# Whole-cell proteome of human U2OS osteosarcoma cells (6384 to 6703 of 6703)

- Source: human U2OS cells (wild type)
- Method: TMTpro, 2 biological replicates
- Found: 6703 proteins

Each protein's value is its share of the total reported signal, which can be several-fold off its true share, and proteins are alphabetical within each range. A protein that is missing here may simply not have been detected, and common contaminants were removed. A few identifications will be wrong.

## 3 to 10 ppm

| Gene | Description |
| --- | --- |
| ABCB1 | ATP-dependent translocase ABCB1 |
| ABCC3 | ATP-binding cassette sub-family C member 3 |
| ABTB1 | Ankyrin repeat and BTB/POZ domain-containing protein 1 |
| ADARB1 | Double-stranded RNA-specific editase 1 |
| ADAT3 | Probable inactive tRNA-specific adenosine deaminase-like protein 3 |
| ADGRG6 | Adhesion G-protein coupled receptor G6 |
| AHR | Aryl hydrocarbon receptor |
| AKAP5 | A-kinase anchor protein 5 |
| ALDH3B1 | Aldehyde dehydrogenase family 3 member B1 |
| ALG13 | UDP-N-acetylglucosamine transferase subunit ALG13 |
| AMZ2 | Archaemetzincin-2 |
| ARHGEF35 | Rho guanine nucleotide exchange factor 35 |
| ASXL2 | Putative Polycomb group protein ASXL2 |
| ATP6V1G1 | V-type proton ATPase subunit G 1 |
| AZI2 | 5-azacytidine-induced protein 2 |
| B3GALT6 | Beta-1,3-galactosyltransferase 6 |
| B4GAT1 | Beta-1,4-glucuronyltransferase 1 |
| BET1L | BET1-like protein |
| BRAF | Serine/threonine-protein kinase B-raf |
| CAMLG | Guided entry of tail-anchored proteins factor CAMLG |
| CARS2 | Probable cysteine--tRNA ligase, mitochondrial |
| CBLL1 | E3 ubiquitin-protein ligase Hakai |
| CCNC | Cyclin-C |
| CD40 | Tumor necrosis factor receptor superfamily member 5 |
| CEP192 | Centrosomal protein of 192 kDa |
| CEP290 | Centrosomal protein of 290 kDa |
| CEP350 | Centrosome-associated protein 350 |
| CGAS | Cyclic GMP-AMP synthase |
| CHSY1 | Chondroitin sulfate synthase 1 |
| CIAO2A | Cytosolic iron-sulfur assembly component 2A |
| CISD3 | CDGSH iron-sulfur domain-containing protein 3, mitochondrial |
| CLASRP | CLK4-associating serine/arginine rich protein |
| CSRP3 | Cysteine and glycine-rich protein 3 |
| DCAF5 | DDB1- and CUL4-associated factor 5 |
| DENND4B | DENN domain-containing protein 4B |
| DGKD | Diacylglycerol kinase delta |
| DGKE | Diacylglycerol kinase epsilon |
| DIP2C | Disco-interacting protein 2 homolog C |
| DOCK8 | Dedicator of cytokinesis protein 8 |
| DOLK | Dolichol kinase |
| DTWD2 | tRNA-uridine aminocarboxypropyltransferase 2 |
| DYRK1A | Dual specificity tyrosine-phosphorylation-regulated kinase 1A |
| E4F1 | Transcription factor E4F1 |
| EAPP | E2F-associated phosphoprotein |
| EEIG1 | Early estrogen-induced gene 1 protein |
| EIF5A2 | Eukaryotic translation initiation factor 5A-2 |
| ELF2 | ETS-related transcription factor Elf-2 |
| ELMO1 | Engulfment and cell motility protein 1 |
| EPC2 | Enhancer of polycomb homolog 2 |
| FAIM | Fas apoptotic inhibitory molecule 1 |
| FAM204A | Protein FAM204A |
| FAM32A | Protein FAM32A |
| FAM81B | Protein FAM81B |
| FBXW9 | F-box/WD repeat-containing protein 9 |
| FGGY | FGGY carbohydrate kinase domain-containing protein |
| FIRRM | FIGNL1-interacting regulator of recombination and mitosis |
| GMIP | GEM-interacting protein |
| GNAO1 | Guanine nucleotide-binding protein G(o) subunit alpha |
| HOMER2 | Homer protein homolog 2 |
| ICOSLG | ICOS ligand |
| IFIH1 | Interferon-induced helicase C domain-containing protein 1 |
| KANSL1 | KAT8 regulatory NSL complex subunit 1 |
| KCNH1 | Voltage-gated delayed rectifier potassium channel KCNH1 |
| KDM4A | Lysine-specific demethylase 4A |
| KLHL36 | Kelch-like protein 36 |
| LDAH | Lipid droplet-associated hydrolase |
| LIAS | Lipoyl synthase, mitochondrial |
| LMBR1 | Limb region 1 protein homolog |
| LPIN3 | Phosphatidate phosphatase LPIN3 |
| MAD2L1BP | MAD2L1-binding protein |
| MCUR1 | Mitochondrial calcium uniporter regulator 1 |
| MEA1 | Male-enhanced antigen 1 |
| MED27 | Mediator of RNA polymerase II transcription subunit 27 |
| MOB3A | MOB kinase activator 3A |
| MTBP | Mdm2-binding protein |
| MTMR4 | Phosphatidylinositol-3,5-bisphosphate 3-phosphatase MTMR4 |
| MTNAP1 | Mitochondrial nucleoid-associated protein 1 |
| MYSM1 | Deubiquitinase MYSM1 |
| NEU1 | Sialidase-1 |
| NFIA | Nuclear factor 1 A-type |
| NOL4L | Nucleolar protein 4-like |
| NOVA2 | RNA-binding protein Nova-2 |
| NPRL2 | GATOR1 complex protein NPRL2 |
| NR2F2 | COUP transcription factor 2 |
| NUDT8 | Mitochondrial coenzyme A diphosphatase NUDT8 |
| OTUD5 | OTU domain-containing protein 5 |
| PDCL | Phosducin-like protein |
| PHRF1 | PHD and RING finger domain-containing protein 1 |
| PIGL | N-acetylglucosaminyl-phosphatidylinositol de-N-acetylase |
| PLPP2 | Phospholipid phosphatase 2 |
| POLL | DNA polymerase lambda |
| POLR1H | DNA-directed RNA polymerase I subunit RPA12 |
| POLR3K | DNA-directed RNA polymerase III subunit RPC10 |
| PPP1R35 | Protein phosphatase 1 regulatory subunit 35 |
| PRDM10 | PR domain zinc finger protein 10 |
| PRKD2 | Serine/threonine-protein kinase D2 |
| PTPRJ | Receptor-type tyrosine-protein phosphatase eta |
| PUS3 | tRNA pseudouridine(38/39) synthase |
| R3HDM4 | R3H domain-containing protein 4 |
| RASA3 | Ras GTPase-activating protein 3 |
| RASAL1 | RasGAP-activating-like protein 1 |
| RECQL5 | ATP-dependent DNA helicase Q5 |
| RELL1 | RELT-like protein 1 |
| RHBDF1 | Inactive rhomboid protein 1 |
| RNF149 | E3 ubiquitin-protein ligase RNF149 |
| RNF7 | RING-box protein 2 |
| RNPC3 | RNA-binding region-containing protein 3 |
| RRAGA | Ras-related GTP-binding protein A |
| SDHAF2 | Succinate dehydrogenase assembly factor 2, mitochondrial |
| SDK2 | Protein sidekick-2 |
| SEC14L2 | SEC14-like protein 2 |
| SECISBP2L | Selenocysteine insertion sequence-binding protein 2-like |
| SEPSECS | O-phosphoseryl-tRNA(Sec) selenium transferase |
| SERPINE2 | Glia-derived nexin |
| SESTD1 | SEC14 domain and spectrin repeat-containing protein 1 |
| SETMAR | Histone-lysine N-methyltransferase SETMAR |
| SGMS1 | Phosphatidylcholine:ceramide cholinephosphotransferase 1 |
| SH2B1 | SH2B adapter protein 1 |
| SH3BGRL2 | SH3 domain-binding glutamic acid-rich-like protein 2 |
| SIDT2 | SID1 transmembrane family member 2 |
| SIK3 | Serine/threonine-protein kinase SIK3 |
| SIMC1 | SUMO-interacting motif-containing protein 1 |
| SIRT3 | NAD-dependent protein deacetylase sirtuin-3, mitochondrial |
| SIRT5 | NAD-dependent protein deacylase sirtuin-5, mitochondrial |
| SLC22A5 | Organic cation/carnitine transporter 2 |
| SLC52A2 | Solute carrier family 52, riboflavin transporter, member 2 |
| SLC6A9 | Sodium- and chloride-dependent glycine transporter 1 |
| SMAD3 | Mothers against decapentaplegic homolog 3 |
| SNRNP35 | U11/U12 small nuclear ribonucleoprotein 35 kDa protein |
| SOS2 | Son of sevenless homolog 2 |
| SRCIN1 | SRC kinase signaling inhibitor 1 |
| SREBF1 | Sterol regulatory element-binding protein 1 |
| SRGAP1 | SLIT-ROBO Rho GTPase-activating protein 1 |
| ST13 | Hsc70-interacting protein |
| SUPT4H1 | Transcription elongation factor SPT4 |
| TAF5 | Transcription initiation factor TFIID subunit 5 |
| TAMM41 | Phosphatidate cytidylyltransferase, mitochondrial |
| TAPT1 | Transmembrane anterior posterior transformation protein 1 homolog |
| TARBP2 | RISC-loading complex subunit TARBP2 |
| TBC1D8 | TBC1 domain family member 8 |
| TBCEL | Tubulin-specific chaperone cofactor E-like protein |
| TEAD3 | Transcriptional enhancer factor TEF-5 |
| TECPR1 | Tectonin beta-propeller repeat-containing protein 1 |
| TMEM161A | Transmembrane protein 161A |
| TMEM181 | Transmembrane protein 181 |
| TMEM87B | Transmembrane protein 87B |
| TPCN1 | Two pore channel protein 1 |
| TPGS1 | Tubulin polyglutamylase complex subunit 1 |
| TRIM11 | E3 ubiquitin-protein ligase TRIM11 |
| TSR3 | 18S rRNA aminocarboxypropyltransferase |
| TTC28 | Tetratricopeptide repeat protein 28 |
| UBAC2 | Ubiquitin-associated domain-containing protein 2 |
| UGGT2 | UDP-glucose:glycoprotein glucosyltransferase 2 |
| USP30 | Ubiquitin carboxyl-terminal hydrolase 30 |
| USP35 | Ubiquitin carboxyl-terminal hydrolase 35 |
| VWDE | von Willebrand factor D and EGF domain-containing protein |
| WHR1 | Winged helix repair factor 1 |
| XPA | DNA repair protein complementing XP-A cells |
| ZNF14 | Zinc finger protein 14 |
| ZNF407 | Zinc finger protein 407 |
| ZNF574 | Zinc finger protein 574 |
| ZNRF2 | E3 ubiquitin-protein ligase ZNRF2 |

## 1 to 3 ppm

| Symbol | Protein |
| --- | --- |
| ACD | Adrenocortical dysplasia protein homolog |
| AGFG2 | Arf-GAP domain and FG repeat-containing protein 2 |
| AHCYL2 | Adenosylhomocysteinase 3 |
| ANKRD11 | Ankyrin repeat domain-containing protein 11 |
| ANKRD40 | Ankyrin repeat domain-containing protein 40 |
| AP4B1 | AP-4 complex subunit beta-1 |
| ARHGAP21 | Rho GTPase-activating protein 21 |
| ARHGAP32 | Rho GTPase-activating protein 32 |
| ARHGDIB | Rho GDP-dissociation inhibitor 2 |
| ATG101 | Autophagy-related protein 101 |
| ATG14 | Beclin 1-associated autophagy-related key regulator |
| ATRNL1 | Attractin-like protein 1 |
| ATXN7 | Ataxin-7 |
| B3GAT3 | Galactosylgalactosylxylosylprotein 3-beta-glucuronosyltransferase 3 |
| B4GALT3 | Beta-1,4-galactosyltransferase 3 |
| BOLA3 | BolA-like protein 3 |
| C18orf32 | UPF0729 protein C18orf32 |
| C6orf47 | Uncharacterized protein C6orf47 |
| CCDC117 | Coiled-coil domain-containing protein 117 |
| CCDC85B | Coiled-coil domain-containing protein 85B |
| CCDC85C | Coiled-coil domain-containing protein 85C |
| CDAN1 | Codanin-1 |
| CERS5 | Ceramide synthase 5 |
| CERS6 | Ceramide synthase 6 |
| CHCHD4 | Mitochondrial intermembrane space import and assembly protein 40 |
| CHDH | Choline dehydrogenase, mitochondrial |
| CIZ1 | Cip1-interacting zinc finger protein |
| COQ8A | Atypical kinase COQ8A, mitochondrial |
| CPM | Carboxypeptidase M |
| CRCP | DNA-directed RNA polymerase III subunit RPC9 |
| CYP2J2 | Cytochrome P450 2J2 |
| CYP4F22 | Ultra-long-chain fatty acid omega-hydroxylase |
| CYTH2 | Cytohesin-2 |
| D2HGDH | D-2-hydroxyglutarate dehydrogenase, mitochondrial |
| DCP2 | m7GpppN-mRNA hydrolase |
| DERPC | Decreased expression in renal and prostate cancer protein |
| DGAT1 | Diacylglycerol O-acyltransferase 1 |
| DGKZ | Diacylglycerol kinase zeta |
| DNAJC15 | DnaJ homolog subfamily C member 15 |
| EIF4EBP2 | Eukaryotic translation initiation factor 4E-binding protein 2 |
| ELOVL5 | Very long chain fatty acid elongase 5 |
| ELOVL6 | Very long chain fatty acid elongase 6 |
| ERN1 | Serine/threonine-protein kinase/endoribonuclease IRE1 |
| ESRRA | Steroid hormone receptor ERR1 |
| FANCB | Fanconi anemia group B protein |
| FBXL15 | F-box/LRR-repeat protein 15 |
| FBXW2 | F-box/WD repeat-containing protein 2 |
| FCHSD1 | F-BAR and double SH3 domains protein 1 |
| FGFR1OP2 | FGFR1 oncogene partner 2 |
| FIGNL1 | Fidgetin-like protein 1 |
| FOXJ3 | Forkhead box protein J3 |
| GABPB1 | GA-binding protein subunit beta-1 |
| GALM | Galactose mutarotase |
| GATC | Glutamyl-tRNA(Gln) amidotransferase subunit C, mitochondrial |
| GDE1 | Glycerophosphodiester phosphodiesterase 1 |
| GTPBP3 | 5-taurinomethyluridine-[tRNA] synthase subunit GTPB3, mitochondrial |
| H2BC26 | Histone H2B type 3-B |
| HAX1 | HCLS1-associated protein X-1 |
| HEATR5A | HEAT repeat-containing protein 5A |
| HECW2 | E3 ubiquitin-protein ligase HECW2 |
| HLCS | Biotin--protein ligase |
| HS6ST2 | Heparan-sulfate 6-O-sulfotransferase 2 |
| HYCC2 | Hyccin 2 |
| IL10RB | Interleukin-10 receptor subunit beta |
| IL6ST | Interleukin-6 receptor subunit beta |
| INSR | Insulin receptor |
| IPO13 | Importin-13 |
| IQSEC2 | IQ motif and SEC7 domain-containing protein 2 |
| KAT2A | Histone acetyltransferase KAT2A |
| KBTBD6 | Kelch repeat and BTB domain-containing protein 6 |
| KCMF1 | E3 ubiquitin-protein ligase KCMF1 |
| KDM8 | Bifunctional peptidase and arginyl-hydroxylase JMJD5 |
| LCOR | Ligand-dependent corepressor |
| MALRD1 | MAM and LDL-receptor class A domain-containing protein 1 |
| MALSU1 | Mitochondrial assembly of ribosomal large subunit protein 1 |
| MAP2K6 | Dual specificity mitogen-activated protein kinase kinase 6 |
| MAPK7 | Mitogen-activated protein kinase 7 |
| MAX | Protein max |
| MBTPS1 | Membrane-bound transcription factor site-1 protease |
| MED30 | Mediator of RNA polymerase II transcription subunit 30 |
| METTL18 | Histidine protein methyltransferase 1 homolog |
| METTL8 | tRNA N(3)-cytidine methyltransferase METTL8, mitochondrial |
| MGAT1 | Alpha-1,3-mannosyl-glycoprotein 2-beta-N-acetylglucosaminyltransferase |
| MICAL1 | [F-actin]-monooxygenase MICAL1 |
| MIGA1 | Mitoguardin 1 |
| MMAA | Methylmalonic aciduria type A protein, mitochondrial |
| MND1 | Meiotic nuclear division protein 1 homolog |
| MRM2 | rRNA methyltransferase 2, mitochondrial |
| MTMR9 | Myotubularin-related protein 9 |
| MYO10 | Unconventional myosin-X |
| NAALADL2 | Inactive N-acetylated-alpha-linked acidic dipeptidase-like protein 2 |
| NCAPH2 | Condensin-2 complex subunit H2 |
| NDFIP1 | NEDD4 family-interacting protein 1 |
| NDUFB8 | NADH dehydrogenase [ubiquinone] 1 beta subcomplex subunit 8, mitochondrial |
| NFIB | Nuclear factor 1 B-type |
| NOPCHAP1 | NOP protein chaperone 1 |
| NOVA1 | RNA-binding protein Nova-1 |
| NRBF2 | Nuclear receptor-binding factor 2 |
| NRM | Nurim |
| NUTM2B | NUT family member 2B |
| OGFOD3 | 2-oxoglutarate and iron-dependent oxygenase domain-containing protein 3 |
| OSCP1 | Protein OSCP1 |
| PBLD | Phenazine biosynthesis-like domain-containing protein |
| POLR3G | DNA-directed RNA polymerase III subunit RPC7 |
| POLR3GL | DNA-directed RNA polymerase III subunit RPC7-like |
| PPFIBP2 | Liprin-beta-2 |
| PPM1E | Protein phosphatase 1E |
| PPP1R15B | Protein phosphatase 1 regulatory subunit 15B |
| PRR14L | Protein PRR14L |
| PRXL2B | Prostamide/prostaglandin F synthase |
| PYGO2 | Pygopus homolog 2 |
| RAB28 | Ras-related protein Rab-28 |
| RAB4B | Ras-related protein Rab-4B |
| RABAC1 | Prenylated Rab acceptor protein 1 |
| RAP1GAP2 | Rap1 GTPase-activating protein 2 |
| RGS19 | Regulator of G-protein signaling 19 |
| RNF167 | E3 ubiquitin-protein ligase RNF167 |
| RTEL1 | Regulator of telomere elongation helicase 1 |
| SEMA4D | Semaphorin-4D |
| SFT2D2 | Vesicle transport protein SFT2B |
| SIGIRR | Single Ig IL-1-related receptor |
| SLC35E1 | Solute carrier family 35 member E1 |
| SOX9 | Transcription factor SOX-9 |
| SRD5A3 | Polyprenal reductase |
| SSC4D | Scavenger receptor cysteine-rich domain-containing group B protein |
| STK25 | Serine/threonine-protein kinase 25 |
| SUCO | SUN domain-containing ossification factor |
| TASP1 | Threonine aspartase 1 |
| TBC1D22B | TBC1 domain family member 22B |
| TCEA2 | Transcription elongation factor A protein 2 |
| TEDC1 | Tubulin epsilon and delta complex protein 1 |
| TIMM10B | Mitochondrial import inner membrane translocase subunit Tim10 B |
| TLE1 | Transducin-like enhancer protein 1 |
| TMUB1 | Transmembrane and ubiquitin-like domain-containing protein 1 |
| TNKS | Poly [ADP-ribose] polymerase tankyrase-1 |
| TNRC6A | Trinucleotide repeat-containing gene 6A protein |
| TPRN | Taperin |
| TSC22D2 | TSC22 domain family protein 2 |
| TSC22D4 | TSC22 domain family protein 4 |
| TTC39C | Tetratricopeptide repeat protein 39C |
| TTC9 | Tetratricopeptide repeat protein 9A |
| TUBB8 | Tubulin beta-8 chain |
| URGCP | Up-regulator of cell proliferation |
| VEZT | Vezatin |
| XXYLT1 | Xyloside xylosyltransferase 1 |
| ZC3H8 | Zinc finger CCCH domain-containing protein 8 |
| ZNF740 | Zinc finger protein 740 |

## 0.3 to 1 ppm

| Gene | Description |
| --- | --- |
| CCNL1 | Cyclin-L1 |
| GK5 | Glycerol kinase 5 |
| HSP90AB2P | Putative heat shock protein HSP 90-beta 2 |
| NDUFAF6 | NADH dehydrogenase (ubiquinone) complex I, assembly factor 6 |
| PDCD2L | Programmed cell death protein 2-like |
| PRDM15 | PR domain zinc finger protein 15 |
| PRMT7 | Protein arginine N-methyltransferase 7 |
| SNX29 | Sorting nexin-29 |
| TPK1 | Thiamine pyrophosphokinase 1 |
| VRK3 | Serine/threonine-protein kinase VRK3 |
| WDR45 | WD repeat domain phosphoinositide-interacting protein 4 |